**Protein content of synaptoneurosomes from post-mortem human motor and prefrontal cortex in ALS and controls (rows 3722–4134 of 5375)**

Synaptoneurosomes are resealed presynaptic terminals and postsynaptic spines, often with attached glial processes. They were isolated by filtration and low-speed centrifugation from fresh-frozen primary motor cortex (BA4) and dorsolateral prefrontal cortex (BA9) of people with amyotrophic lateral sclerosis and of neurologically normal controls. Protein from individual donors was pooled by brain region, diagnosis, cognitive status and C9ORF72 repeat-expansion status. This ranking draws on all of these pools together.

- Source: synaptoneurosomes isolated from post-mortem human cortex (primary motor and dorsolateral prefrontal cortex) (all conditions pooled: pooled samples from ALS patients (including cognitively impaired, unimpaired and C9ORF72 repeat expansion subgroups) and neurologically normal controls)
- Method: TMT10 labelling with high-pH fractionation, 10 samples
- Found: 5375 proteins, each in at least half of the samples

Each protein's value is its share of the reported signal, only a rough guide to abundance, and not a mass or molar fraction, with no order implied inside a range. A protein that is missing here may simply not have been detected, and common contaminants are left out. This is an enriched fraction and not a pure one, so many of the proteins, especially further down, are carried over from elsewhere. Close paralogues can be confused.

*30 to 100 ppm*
- AAGAB; known location: cytoplasm and cytosol
- ABCC8; known location: cell membrane
- ABTB3; known location: membrane
- ACAP3
- ADAM9; known location: cell membrane and secreted
- ADGRG1; known location: cell membrane and secreted
- ADGRL2; known location: postsynaptic cell membrane
- AIF1; known location: cytoplasm and cytoskeleton
- AKAP1; known location: mitochondrion
- ALG5; known location: endoplasmic reticulum
- AMN1
- ANKRD44
- APBB1IP; known location: cell membrane and cell projection
- APIP; known location: cytoplasm
- APLP2; known location: cell membrane and nucleus
- ARG1; known location: cytoplasm and cytoplasmic granule
- ARHGAP12
- ARHGAP17; known location: membrane and cytoplasm
- ARMCX1; known location: mitochondrion
- ARSA; known location: endoplasmic reticulum and lysosome
- ARSB; known location: lysosome and cell surface
- ASB1; known location: cytoplasm
- ATE1; known location: nucleus and cytoplasm
- ATG13; known location: cytoplasm and cytosol
- ATOX1
- ATP6V0D2
- ATPAF2; known location: mitochondrion
- BABAM2; known location: cytoplasm and nucleus
- BCAM; known location: cell membrane
- BCKDK; known location: mitochondrion
- BICD2; known location: Golgi and cytoplasm
- BLOC1S1; known location: mitochondrion and cytoplasm
- BLOC1S2; known location: cytoplasm and cytoskeleton
- BLTP3A; known location: late endosome
- C11orf54; known location: nucleus and cytoplasm
- C15orf61; known location: secreted
- C18orf32; known location: endoplasmic reticulum and lipid droplet
- C19orf12; known location: mitochondrion and endoplasmic reticulum
- C2orf72
- C8orf82
- CBX5; known location: nucleus and chromosome
- CCM2; known location: cytoplasm
- CDH20; known location: cell membrane
- CDH8; known location: cell membrane
- CDH9; known location: cell membrane
- CDK17
- CELF4; known location: nucleus and cytoplasm
- CEP41; known location: cytoplasm and cytoskeleton
- CERS2; known location: endoplasmic reticulum
- CFAP20; known location: nucleus and cytoplasm
- CHGB; known location: secreted
- CLYBL; known location: mitochondrion
- CMC2; known location: mitochondrion
- COG6; known location: Golgi
- COMMD8; known location: cytoplasm and nucleus
- COPE; known location: cytoplasm and Golgi
- COPS8; known location: cytoplasm and nucleus
- COX14; known location: mitochondrion
- CROCC; known location: cytoplasm and cytoskeleton
- CSMD2; known location: cell membrane
- CTNNA3; known location: cytoplasm and cytoskeleton
- CTPS2
- CTTNBP2NL; known location: cell projection and lamellipodium
- CUTA
- CYTH1; known location: cell membrane and cytoplasm
- DAD1; known location: endoplasmic reticulum
- DCAF8; known location: nucleus and cytoplasm
- DHRS11; known location: secreted
- DHTKD1; known location: mitochondrion
- DNAJC30; known location: mitochondrion
- DNER; known location: cell membrane
- DPP8; known location: cytoplasm
- DPP9; known location: cytoplasm and cytosol
- DTNB; known location: cytoplasm and postsynaptic density
- ECE1; known location: cell membrane
- EIF4A3; known location: nucleus and cytoplasm
- EIF4E2; known location: cytoplasm and p-body
- EMC8; known location: endoplasmic reticulum
- EPHB3; known location: cell membrane and cell projection
- EPHX4; known location: membrane
- EPM2A; known location: cytoplasm and endoplasmic reticulum
- ERBIN; known location: cell junction and hemidesmosome
- FABP7; known location: cytoplasm
- FAM162B; known location: membrane
- FASTKD2; known location: mitochondrion
- FBXO22; known location: cytoplasm and nucleus
- FBXW11; known location: cytoplasm and nucleus
- FGF1; known location: secreted and cytoplasm
- FKBP15; known location: cytoplasm and cell projection
- FLRT2; known location: cell membrane and endoplasmic reticulum
- FNBP1L; known location: cytoplasm and cytoskeleton
- FRMD5; known location: membrane and cell junction
- FRRS1L; known location: cell membrane and synapse
- FRYL
- GABARAP; known location: cytoplasmic vesicle and autophagosome membrane
- GARNL3
- GBE1
- GFRA2; known location: cell membrane
- GLDC; known location: mitochondrion
- GLDN; known location: cell membrane and cell projection
- GLMN
- GMPPA; known location: cytoplasm
- GNG2; known location: cell membrane
- GNG7; known location: cell membrane
- GOLM2; known location: membrane
- GOSR1; known location: Golgi
- GPC5; known location: cell membrane and secreted
- GRK6; known location: membrane
- GSPT2; known location: cytoplasm
- GTF2F2; known location: nucleus
- HDHD3
- HLA-B; known location: cell membrane and endoplasmic reticulum
- HMGA1; known location: nucleus and chromosome
- HMGB2; known location: nucleus and chromosome
- HOMER3; known location: cytoplasm and postsynaptic density
- HYPK; known location: nucleus and cytoplasm
- ICMT; known location: endoplasmic reticulum
- IDI1; known location: peroxisome
- IFT140; known location: cytoplasm and cytoskeleton
- IFT27; known location: cell projection and cilium
- IGHG4; known location: secreted and cell membrane
- IL6ST; known location: cell membrane and secreted
- INPPL1; known location: cytoplasm and cytosol
- IQSEC3; known location: cytoplasm and postsynaptic density
- ISG15; known location: cytoplasm and secreted
- ITGA7; known location: membrane
- ITPKB; known location: cytoplasm and cytoskeleton
- JAKMIP2; known location: Golgi
- JCHAIN; known location: secreted
- KANK2; known location: cytoplasm and mitochondrion
- KCNC2; known location: cell membrane and membrane
- KCNT1; known location: cell membrane
- KHDRBS3; known location: nucleus
- KLC4; known location: cytoplasm and cytoskeleton
- KPNA3; known location: cytoplasm and nucleus
- L3HYPDH
- LACTB2; known location: mitochondrion
- LCP1; known location: cytoplasm and cytoskeleton
- LDB3; known location: cytoplasm and perinuclear region
- LGALS8; known location: cytoplasmic vesicle and cytoplasm
- LIPA; known location: lysosome
- LPCAT1; known location: endoplasmic reticulum and Golgi
- LRRC20
- LRRC8B; known location: cell membrane and endoplasmic reticulum
- LRRFIP1; known location: nucleus and cytoplasm
- MACROD2; known location: nucleus
- MAGT1; known location: cell membrane and endoplasmic reticulum
- MAP4K3
- MAP9; known location: cytoplasm and cytoskeleton
- MCEE; known location: mitochondrion
- MCUR1; known location: mitochondrion
- METTL13; known location: cytoplasm and nucleus
- MGARP; known location: mitochondrion
- MGRN1; known location: early endosome and cytoplasm
- MIEF1; known location: mitochondrion
- MOB2; known location: nucleus and cytoplasm
- MPZL1; known location: membrane
- MRPL49; known location: mitochondrion
- MRPS10; known location: mitochondrion
- MRPS21; known location: mitochondrion
- MRPS25; known location: mitochondrion
- MSI2; known location: cytoplasm
- MT-ND2; known location: mitochondrion
- MTAP; known location: cytoplasm and nucleus
- MTFP1; known location: mitochondrion
- MTHFD2L; known location: mitochondrion
- MVK; known location: cytoplasm and peroxisome
- MYO10; known location: cytoplasm and cytosol
- NDUFAF3; known location: nucleus and mitochondrion
- NF2; known location: cell projection and filopodium membrane
- NFAT5; known location: nucleus and cytoplasm
- NMNAT3; known location: mitochondrion
- NMRAL1; known location: cytoplasm and perinuclear region
- NRDC; known location: mitochondrion and cell projection
- NRSN1; known location: membrane and cell projection
- NSMF; known location: nucleus and cytoplasm
- NTMT1; known location: nucleus
- NUCB2; known location: Golgi and membrane
- NUDT11/NUDT10; known location: cytoplasm
- NUDT14; known location: cytoplasm
- NUDT19; known location: peroxisome
- OGFR; known location: cytoplasm and nucleus
- OSBPL11; known location: late endosome membrane and Golgi
- OXA1L; known location: mitochondrion
- OXSM; known location: mitochondrion
- PAK6; known location: cytoplasm and nucleus
- PANX1; known location: cell membrane and endoplasmic reticulum
- PCDH19; known location: cell membrane
- PCDHGC3; known location: cell membrane
- PCYT1B/PCYT1A; known location: cytoplasm and endoplasmic reticulum
- PDCL; known location: cell projection and cilium
- PDCL3; known location: cytoplasm and perinuclear region
- PGAP1; known location: endoplasmic reticulum
- PI16; known location: secreted
- PIGS; known location: endoplasmic reticulum
- PLCXD3; known location: cytoplasm
- PLEKHM2; known location: cytoplasm and lysosome
- PLG; known location: secreted
- PLSCR4; known location: cell membrane and nucleus
- PNKD; known location: cell membrane and mitochondrion
- POFUT1; known location: endoplasmic reticulum
- PPM1F
- PPM1L; known location: membrane
- PPP1CC; known location: cytoplasm and nucleus
- PPP1R16B; known location: cell membrane and nucleus
- PREX2
- PRKAA2; known location: cytoplasm and nucleus
- PRRC2C; known location: cytoplasm and stress granule
- PSME2
- RAB28; known location: cell membrane and cytoplasm
- RAB29; known location: cell membrane and cytoplasm
- RABEP2; known location: cytoplasm and early endosome
- RAC3; known location: cytoplasm and endomembrane system
- RANBP3; known location: cytoplasm and nucleus
- RASA4/RASA4B; known location: cytoplasm and cytosol
- RETREG1; known location: Golgi and endoplasmic reticulum
- RHOT2; known location: mitochondrion
- RLBP1; known location: cytoplasm
- RNASE1; known location: secreted
- RNF170; known location: endoplasmic reticulum
- RPL29; known location: cytoplasm
- RPL36; known location: cytoplasm and cytosol
- RPS27/RPS27L; known location: cytoplasm and nucleus
- RPS29; known location: cytoplasm and cytosol
- RPS6KC1; known location: cytoplasm and membrane
- RUNDC3B
- RWDD1
- S100A9; known location: secreted and cytoplasm
- SCAMP4; known location: membrane
- SCD5; known location: endoplasmic reticulum
- SCLY; known location: cytoplasm and cytosol
- SDCBP; known location: cell junction and focal adhesion
- SDHAF4; known location: mitochondrion
- SDK2; known location: cell membrane and synapse
- SELENOW; known location: cytoplasm
- SERAC1; known location: mitochondrion and endoplasmic reticulum
- SEZ6L; known location: endoplasmic reticulum
- SEZ6L2; known location: cell membrane and endoplasmic reticulum
- SF3B2; known location: nucleus
- SH2D3C; known location: cytoplasm and cell membrane
- SHISA9; known location: cell projection and dendritic spine membrane
- SLC14A1; known location: cell membrane and basolateral cell membrane
- SLC22A17; known location: cell membrane and vacuole
- SLC25A14; known location: mitochondrion
- SLC25A51/SLC25A52; known location: mitochondrion
- SLC39A6; known location: cell membrane and cell projection
- SMG1; known location: nucleus and cytoplasm
- SMOC1; known location: secreted and extracellular space
- SPRYD7
- SRPRA; known location: endoplasmic reticulum
- SRSF7; known location: nucleus and cytoplasm
- STON2; known location: cytoplasm and membrane
- STX18; known location: endoplasmic reticulum and Golgi
- STX8; known location: membrane
- SURF4; known location: endoplasmic reticulum and Golgi
- SYNPO2; known location: nucleus and cytoplasm
- SYT11; known location: cytoplasmic vesicle membrane and perikaryon
- SYVN1; known location: endoplasmic reticulum
- TACC2; known location: cytoplasm and nucleus
- TAP2; known location: endoplasmic reticulum
- TARS2; known location: mitochondrion
- TBC1D5; known location: endosome membrane and cytoplasmic vesicle
- TBCC; known location: cytoplasm
- TCOF1; known location: nucleus and nucleolus
- TFCP2; known location: nucleus
- THSD7A; known location: cell membrane and cell projection
- THTPA; known location: cytoplasm
- THUMPD1
- THYN1; known location: nucleus
- TIMM23; known location: mitochondrion
- TM9SF4; known location: membrane and Golgi
- TMCC2; known location: endoplasmic reticulum
- TMCO1; known location: endoplasmic reticulum and Golgi
- TMED7; known location: endoplasmic reticulum and Golgi
- TMEM106B; known location: late endosome membrane and lysosome
- TMEM120A; known location: cell membrane and nucleus
- TMEM126B; known location: mitochondrion
- TMEM132B; known location: membrane
- TMEM167A; known location: Golgi
- TMEM186; known location: mitochondrion
- TMEM19; known location: membrane
- TMEM192; known location: lysosome and late endosome
- TMEM205; known location: membrane
- TMEM35A; known location: peroxisome and cytoplasmic vesicle
- TMEM38A; known location: sarcoplasmic reticulum membrane and nucleus
- TP53RK; known location: cytoplasm and nucleus
- TPD52L1
- TPR; known location: nucleus and nuclear pore complex
- TRA2B; known location: nucleus
- TRAPPC2L; known location: cytoplasm and perinuclear region
- TSPYL4
- TTC9C
- TXN2; known location: mitochondrion
- UAP1; known location: cytoplasm and cytosol
- UBA2; known location: cytoplasm and nucleus
- UBASH3B; known location: cytoplasm and nucleus
- UBP1; known location: nucleus
- UBR1; known location: cytoplasm and cytosol
- UBXN4; known location: endoplasmic reticulum and nucleus
- UNC5A; known location: cell membrane and membrane raft
- UNC5C; known location: cell membrane and cell surface
- USP10; known location: cytoplasm and nucleus
- USP25; known location: cytoplasm and nucleus
- USP4; known location: cytoplasm and nucleus
- UVRAG; known location: late endosome and lysosome
- VAMP4; known location: Golgi
- VWA5A
- WIPF3; known location: cytoplasm
- XKR4; known location: cell membrane
- XPO4; known location: cytoplasm and nucleus
- YIPF4; known location: Golgi
- ZDHHC17; known location: Golgi and cytoplasmic vesicle membrane
- ZNFX1; known location: mitochondrion and cytoplasm
- ZNG1A/ZNG1B/ZNG1E/…; known location: nucleus
- ZW10; known location: cytoplasm and endoplasmic reticulum

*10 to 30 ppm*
- ACBD3; known location: Golgi and mitochondrion
- ACBD5; known location: peroxisome
- ADI1; known location: cytoplasm and nucleus
- ADORA1; known location: cell membrane
- ADSL
- AIMP2; known location: cytoplasm and cytosol
- AKTIP; known location: cytoplasm and cell membrane
- ALDH16A1
- APC; known location: cell junction and adherens junction
- ARL3; known location: Golgi and cytoplasm
- BCAT1; known location: cytoplasm
- C9; known location: secreted and target cell membrane
- CBLN2; known location: secreted
- CCDC43
- CDH4; known location: cell membrane
- CLGN; known location: endoplasmic reticulum
- COG1; known location: Golgi
- COMMD10; known location: cytoplasm and nucleus
- COMMD7; known location: cytoplasmic vesicle
- CPLX3; known location: synapse and cell membrane
- CTSA; known location: lysosome
- CTSL/CTSL3P/CTSK/…; known location: lysosome and apical cell membrane
- DCC; known location: membrane
- DENND10/DENND10P1; known location: late endosome
- DGKI; known location: cell projection and axon
- EIF6; known location: cytoplasm and nucleus
- ELP2; known location: cytoplasm and nucleus
- EPG5; known location: cytoplasm and perinuclear region
- ERG28; known location: endoplasmic reticulum
- FAM110B; known location: cytoplasm and cytoskeleton
- FAM241B; known location: membrane
- FGD4; known location: cytoplasm and cytoskeleton
- FHL2; known location: cytoplasm and nucleus
- GAMT
- GDPGP1; known location: cytoplasm
- GPR89B/GPR89A; known location: Golgi
- HACE1; known location: Golgi and cytoplasm
- HOOK1; known location: cytoplasm and cytoskeleton
- ILDR2; known location: endoplasmic reticulum and cell junction
- INPP5J; known location: cytoplasm
- KCNJ10; known location: membrane and basolateral cell membrane
- KIDINS220; known location: membrane and late endosome
- LAMTOR1; known location: lysosome and late endosome membrane
- LRRC8C; known location: cell membrane and endoplasmic reticulum
- LSM14B; known location: cytoplasm and cytoplasmic ribonucleoprotein granule
- LSM2; known location: nucleus
- LTF; known location: secreted and cytoplasmic granule
- MAP4K2; known location: cytoplasm and basolateral cell membrane
- MCRIP1; known location: nucleus and cytoplasm
- MEAK7; known location: membrane and cytoplasm
- MELTF; known location: cell membrane
- MPP3; known location: cell membrane and apical cell membrane
- MPZ; known location: cell membrane and myelin membrane
- MRPL18; known location: mitochondrion
- NAA25; known location: cytoplasm
- NPC1; known location: late endosome membrane and lysosome
- OSBPL3; known location: endoplasmic reticulum and cytoplasm
- PBDC1
- PCDHGC5; known location: cell membrane
- PCM1; known location: cytoplasm and cytoskeleton
- PDE8B
- PEX16; known location: peroxisome
- PHKA2; known location: cell membrane
- PLD2; known location: cell membrane
- POLR2B; known location: nucleus
- PPIH; known location: nucleus and cytoplasm
- PPP1R1B; known location: cytoplasm
- PPP1R3F; known location: membrane
- PTPMT1; known location: mitochondrion
- PTPRJ; known location: cell membrane and cell projection
- PUM2; known location: cytoplasm and cytoplasmic granule
- RABGAP1L
- RABL3
- RBBP9
- RBFOX2/RBFOX1; known location: nucleus and cytoplasm
- RIMOC1; known location: cytoplasm and cytosol
- RPL38; known location: cytoplasm
- SAFB; known location: nucleus
- SBF2; known location: cytoplasm and perinuclear region
- SCRN2
- SERPINH1; known location: endoplasmic reticulum
- SF3A1; known location: nucleus
- SHISA4; known location: membrane
- SLC35A4; known location: mitochondrion
- SLC7A11; known location: cell membrane and cell projection
- SMIM20; known location: mitochondrion and secreted
- SNAPIN; known location: membrane and cytoplasm
- SQSTM1; known location: cytoplasmic vesicle and autophagosome
- SRM
- TK2; known location: mitochondrion
- TMA7
- TMEM160; known location: mitochondrion
- UBE2I; known location: nucleus and cytoplasm
- UNC13C; known location: cytoplasm and membrane
- VWA7; known location: secreted
- WDR54; known location: vesicle and cytoplasm
- YME1L1; known location: mitochondrion
- ZC3H15; known location: cytoplasm and nucleus